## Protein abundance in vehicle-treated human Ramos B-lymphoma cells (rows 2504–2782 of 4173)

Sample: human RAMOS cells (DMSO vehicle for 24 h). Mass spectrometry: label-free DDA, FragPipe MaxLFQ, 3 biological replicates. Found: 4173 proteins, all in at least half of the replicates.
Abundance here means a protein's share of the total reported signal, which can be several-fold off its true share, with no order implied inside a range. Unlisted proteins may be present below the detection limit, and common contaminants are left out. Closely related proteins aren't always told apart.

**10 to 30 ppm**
AATF, Protein AATF
ACSF3, Malonate--CoA ligase ACSF3, mitochondrial
ACSL3, Fatty acid CoA ligase Acsl3
ACTR10, Actin-related protein 10
ADAM10, Disintegrin and metalloproteinase domain-containing protein 10
ADPRS, ADP-ribosylhydrolase ARH3
AGTRAP, Type-1 angiotensin II receptor-associated protein
AK6, Adenylate kinase isoenzyme 6
AKAP13, A-kinase anchor protein 13
ALDH6A1, Methylmalonate-semialdehyde/malonate-semialdehyde dehydrogenase [acylating], mitochondrial
ANAPC1, Anaphase-promoting complex subunit 1
ANKRD28, Serine/threonine-protein phosphatase 6 regulatory ankyrin repeat subunit A
ARF6, ADP-ribosylation factor 6
ARFGAP1, ADP-ribosylation factor GTPase-activating protein 1
ARFGAP3, ADP-ribosylation factor GTPase-activating protein 3
ARFGEF2, Brefeldin A-inhibited guanine nucleotide-exchange protein 2
ARHGAP15, Rho GTPase-activating protein 15
ARHGAP30, Rho GTPase-activating protein 30
ARHGEF18, Rho guanine nucleotide exchange factor 18
ASAH1, Acid ceramidase
ASMTL, Probable bifunctional dTTP/UTP pyrophosphatase/methyltransferase protein
ASPSCR1, Tether containing UBX domain for GLUT4
ATAD1, Outer mitochondrial transmembrane helix translocase
ATP13A1, Endoplasmic reticulum transmembrane helix translocase
ATP6V1D, V-type proton ATPase subunit D
ATXN3, Ataxin-3
BLNK, B-cell linker protein
BTAF1, TATA-binding protein-associated factor 172
CBR4, 3-oxoacyl-[acyl-carrier-protein] reductase
CCDC51, Mitochondrial potassium channel
CD22, B-cell receptor CD22
CDC123, Translation initiation factor eIF2 assembly protein
CDIPT, CDP-diacylglycerol--inositol 3-phosphatidyltransferase
CDKN2AIP, CDKN2A-interacting protein
CDS2, Phosphatidate cytidylyltransferase 2
CEND1, Cell cycle exit and neuronal differentiation protein 1
CHP1, Calcineurin B homologous protein 1
CHRAC1, Chromatin accessibility complex protein 1
CIAO2A, Cytosolic iron-sulfur assembly component 2A
CNOT11, CCR4-NOT transcription complex subunit 11
COA4, Cytochrome c oxidase assembly factor 4 homolog, mitochondrial
COBLL1, Cordon-bleu protein-like 1
COG2, Conserved oligomeric Golgi complex subunit 2
CPOX, Oxygen-dependent coproporphyrinogen-III oxidase, mitochondrial
CPT1A, Carnitine O-palmitoyltransferase 1, liver isoform
CRK, Adapter molecule crk
CRNKL1, Crooked neck-like protein 1
CUL5, Cullin-5
CXorf38, Uncharacterized protein CXorf38
CYBC1, Cytochrome b-245 chaperone 1
DCAF13, DDB1- and CUL4-associated factor 13
DCTN4, Dynactin subunit 4
DDX10, Probable ATP-dependent RNA helicase DDX10
DDX31, ATP-dependent DNA helicase DDX31
DDX41, Probable ATP-dependent RNA helicase DDX41
DDX49, Probable ATP-dependent RNA helicase DDX49
DDX51, ATP-dependent RNA helicase DDX51
DDX56, Probable ATP-dependent RNA helicase DDX56
DHODH, Dihydroorotate dehydrogenase (quinone), mitochondrial
DHX8, ATP-dependent RNA helicase DHX8
DNAAF5, Dynein axonemal assembly factor 5
DNAJC13, DnaJ homolog subfamily C member 13
DOCK10, Dedicator of cytokinesis protein 10
DOK3, Docking protein 3
DPF2, Zinc finger protein ubi-d4
DPH5, Diphthine methyl ester synthase
DPP9, Dipeptidyl peptidase 9
DUS3L, tRNA-dihydrouridine(47) synthase [NAD(P)(+)]-like
ECHDC1, Ethylmalonyl-CoA decarboxylase
ECSIT, Evolutionarily conserved signaling intermediate in Toll pathway, mitochondrial
EEFSEC, Selenocysteine-specific elongation factor
EML4, Echinoderm microtubule-associated protein-like 4
EPN1, Epsin-1
EPS15L1, Epidermal growth factor receptor substrate 15-like 1
ERI3, ERI1 exoribonuclease 3
ESYT2, Extended synaptotagmin-2
EXOSC10, Exosome complex component 10
EXOSC7, Exosome complex component RRP42
F11R, Junctional adhesion molecule A
FAM114A2, Protein FAM114A2
FASTKD5, FAST kinase domain-containing protein 5, mitochondrial
FLYWCH2, FLYWCH family member 2
FMR1, Fragile X messenger ribonucleoprotein 1
FOXK1, Forkhead box protein K1
FRG1, Protein FRG1
FRYL, Protein furry homolog-like
FUT8, Alpha-(1,6)-fucosyltransferase
GABPA, GA-binding protein alpha chain
GALNT7, N-acetylgalactosaminyltransferase 7
GEMIN2, Gem-associated protein 2
GEMIN4, Gem-associated protein 4
GIT1, ARF GTPase-activating protein GIT1
GNL3L, Guanine nucleotide-binding protein-like 3-like protein
GOLPH3L, Golgi phosphoprotein 3-like
GPATCH4, G patch domain-containing protein 4
GPKOW, G-patch domain and KOW motifs-containing protein
GRIPAP1, GRIP1-associated protein 1
GSK3A, Glycogen synthase kinase-3 alpha
GSPT2, Eukaryotic peptide chain release factor GTP-binding subunit ERF3B
GTF2A2, Transcription initiation factor IIA subunit 2
HAX1, HCLS1-associated protein X-1
HDDC2, 5'-deoxynucleotidase HDDC2
HIP1R, Huntingtin-interacting protein 1-related protein
HS2ST1, Heparan sulfate 2-O-sulfotransferase 1
IFT25, Intraflagellar transport protein 25 homolog
IGBP1, Immunoglobulin-binding protein 1
IKBKG, NF-kappa-B essential modulator
IMP4, U3 small nucleolar ribonucleoprotein protein IMP4
IRAK4, Interleukin-1 receptor-associated kinase 4
IRF3, Interferon regulatory factor 3
IRGQ, Immunity-related GTPase family Q protein
ISCU, Iron-sulfur cluster assembly enzyme ISCU
ISOC2, Isochorismatase domain-containing protein 2
ITSN2, Intersectin-2
KIF4A, Chromosome-associated kinesin KIF4A
KRI1, Protein KRI1 homolog
LACTB2, Endoribonuclease LACTB2
LAMTOR2, Ragulator complex protein LAMTOR2
LARP4B, La-related protein 4B
LARS2, Leucine--tRNA ligase, mitochondrial
LNPK, Endoplasmic reticulum junction formation protein lunapark
LSR, Lipolysis-stimulated lipoprotein receptor
LZIC, Protein LZIC
MAX, Protein max
MECR, Enoyl-[acyl-carrier-protein] reductase, mitochondrial
MOB3A, MOB kinase activator 3A
MON2, Protein MON2 homolog
MRPL28, Large ribosomal subunit protein bL28m
MRPL55, Large ribosomal subunit protein mL55
MRPS14, Small ribosomal subunit protein uS14m
MRPS26, Small ribosomal subunit protein mS26
MRRF, Ribosome-recycling factor, mitochondrial
MTHFS, 5-formyltetrahydrofolate cyclo-ligase
MTOR, Serine/threonine-protein kinase mTOR
MYCBP2, E3 ubiquitin-protein ligase MYCBP2
MYO1C, Unconventional myosin-Ic
NAA35, N-alpha-acetyltransferase 35, NatC auxiliary subunit
NABP2, SOSS complex subunit B1
NAPG, Gamma-soluble NSF attachment protein
NBN, Nibrin
NCEH1, Neutral cholesterol ester hydrolase 1
NCF1, Neutrophil cytosol factor 1
NDUFA11, NADH dehydrogenase [ubiquinone] 1 alpha subcomplex subunit 11
NIF3L1, NIF3-like protein 1
NOL11, Nucleolar protein 11
NOL6, Nucleolar protein 6
NRBP1, Nuclear receptor-binding protein
NSUN4, 5-cytosine rRNA methyltransferase NSUN4
NUDCD2, NudC domain-containing protein 2
NUP153, Nuclear pore complex protein Nup153
NUP54, Nucleoporin p54
NUP85, Nuclear pore complex protein Nup85
OAS1, 2'-5'-oligoadenylate synthase 1
P4HA1, Prolyl 4-hydroxylase subunit alpha-1
PAIP1, Polyadenylate-binding protein-interacting protein 1
PAK1IP1, p21-activated protein kinase-interacting protein 1
PALD1, Paladin
PALM2AKAP2, PALM2-AKAP2 fusion protein
PALS2, Protein PALS2
PBRM1, Protein polybromo-1
PCF11, Pre-mRNA cleavage complex 2 protein Pcf11
PCID2, PCI domain-containing protein 2
PCM1, Pericentriolar material 1 protein
PDCD2L, Programmed cell death protein 2-like
PDXK, Pyridoxal kinase
PDXP, Chronophin
PHAX, Phosphorylated adapter RNA export protein
PIK3R4, Phosphoinositide 3-kinase regulatory subunit 4
PINX1, PIN2/TERF1-interacting telomerase inhibitor 1
PIP4K2C, Phosphatidylinositol 5-phosphate 4-kinase type-2 gamma
POLR1D, DNA-directed RNA polymerases I and III subunit RPAC2
POLR2G, DNA-directed RNA polymerase II subunit RPB7
POM121, Nuclear envelope pore membrane protein POM 121
PPAN, Suppressor of SWI4 1 homolog
PPM1B, Protein phosphatase 1B
PRDM10, PR domain zinc finger protein 10
PRKAR1A, cAMP-dependent protein kinase type I-alpha regulatory subunit
PRKCI, Protein kinase C iota type
PRPF38B, Pre-mRNA-splicing factor 38B
PRRC1, Protein PRRC1
PSME3IP1, PSME3-interacting protein
PTPN2, Tyrosine-protein phosphatase non-receptor type 2
RAB27A, Ras-related protein Rab-27A
RABGAP1L, Rab GTPase-activating protein 1-like
RABL3, Rab-like protein 3
RABL6, Rab-like protein 6
RALBP1, RalA-binding protein 1
RAP2C, Ras-related protein Rap-2c
RBBP9, Serine hydrolase RBBP9
RBM3, RNA-binding protein 3
RCOR1, REST corepressor 1
RERE, Arginine-glutamic acid dipeptide repeats protein
RETREG3, Reticulophagy regulator 3
REXO4, RNA exonuclease 4
RHOT1, Mitochondrial Rho GTPase 1
RIF1, Telomere-associated protein RIF1
RIOK1, Serine/threonine-protein kinase RIO1
RNF126, E3 ubiquitin-protein ligase RNF126
RNF40, E3 ubiquitin-protein ligase BRE1B
ROCK1, Rho-associated protein kinase 1
RRM2B, Ribonucleoside-diphosphate reductase subunit M2 B
RRP8, Ribosomal RNA-processing protein 8
RSBN1L, Lysine-specific demethylase RSBN1L
RTN4IP1, NAD(P)H oxidoreductase RTN4IP1, mitochondrial
RUNX1, Runt-related transcription factor 1
SAAL1, Protein SAAL1
SCO1, Protein SCO1 homolog, mitochondrial
SDF2, Stromal cell-derived factor 2
SDF4, 45 kDa calcium-binding protein
SENP3, Sentrin-specific protease 3
SFSWAP, Splicing factor, suppressor of white-apricot homolog
SH3GLB2, Endophilin-B2
SIT1, Signaling threshold-regulating transmembrane adapter 1
SLC35E1, Solute carrier family 35 member E1
SLC7A6, Y+L amino acid transporter 2
SLX9, Ribosome biogenesis protein SLX9 homolog
SMARCA2, SWI/SNF-related matrix-associated actin-dependent regulator of chromatin subfamily A member 2
SMC6, Structural maintenance of chromosomes protein 6
SMYD3, Histone-lysine N-methyltransferase SMYD3
SNAP29, Synaptosomal-associated protein 29
SNF8, Vacuolar-sorting protein SNF8
SNIP1, Smad nuclear-interacting protein 1
SP100, Nuclear autoantigen Sp-100
SP3, Transcription factor Sp3
SPINT2, Kunitz-type protease inhibitor 2
STAT2, Signal transducer and activator of transcription 2
STAU1, Double-stranded RNA-binding protein Staufen homolog 1
STRN3, Striatin-3
STX17, Syntaxin-17
STX4, Syntaxin-4
SUDS3, Sin3 histone deacetylase corepressor complex component SDS3
SUN2, SUN domain-containing protein 2
SYNGR1, Synaptogyrin-1
TACC1, Transforming acidic coiled-coil-containing protein 1
TARS2, Threonine--tRNA ligase, mitochondrial
TATDN1, Deoxyribonuclease TATDN1
TBC1D1, TBC1 domain family member 1
TBK1, Serine/threonine-protein kinase TBK1
TDP2, Tyrosyl-DNA phosphodiesterase 2
TJP2, Tight junction protein 2
TNPO2, Transportin-2
TRAPPC5, Trafficking protein particle complex subunit 5
TRIP12, E3 ubiquitin-protein ligase TRIP12
TRMT1, tRNA (guanine(26)-N(2))-dimethyltransferase
TTC4, Tetratricopeptide repeat protein 4
TUBGCP3, Gamma-tubulin complex component 3
TUT7, Terminal uridylyltransferase 7
TWF1, Twinfilin-1
TXLNG, Gamma-taxilin
TXNDC9, Thioredoxin domain-containing protein 9
UBE2Q1, Ubiquitin-conjugating enzyme E2 Q1
UBE4A, Ubiquitin conjugation factor E4 A
UBP1, Upstream-binding protein 1
UBR7, Putative E3 ubiquitin-protein ligase UBR7
USP15, Ubiquitin carboxyl-terminal hydrolase 15
USP22, Ubiquitin carboxyl-terminal hydrolase 22
USP24, Ubiquitin carboxyl-terminal hydrolase 24
USP34, Ubiquitin carboxyl-terminal hydrolase 34
VARS2, Valine--tRNA ligase, mitochondrial
VPS25, Vacuolar protein-sorting-associated protein 25
WAC, WW domain-containing adapter protein with coiled-coil
WDR13, WD repeat-containing protein 13
WDR55, WD repeat-containing protein 55
WDR70, WD repeat-containing protein 70
WDR89, WD repeat-containing protein 89
WNK1, Serine/threonine-protein kinase WNK1
XRCC4, DNA repair protein XRCC4
XRN1, 5'-3' exoribonuclease 1
YIF1B, Protein YIF1B
YTHDC1, YTH domain-containing protein 1
YTHDC2, 3'-5' RNA helicase YTHDC2
ZCCHC3, Zinc finger CCHC domain-containing protein 3
ZFP91, E3 ubiquitin-protein ligase ZFP91
ZMYM2, Zinc finger MYM-type protein 2
ZNF22, Zinc finger protein 22
ZNF512, Zinc finger protein 512
ZNF593, Zinc finger protein 593
ZNF598, E3 ubiquitin-protein ligase ZNF598
ZNF622, Cytoplasmic 60S subunit biogenesis factor ZNF622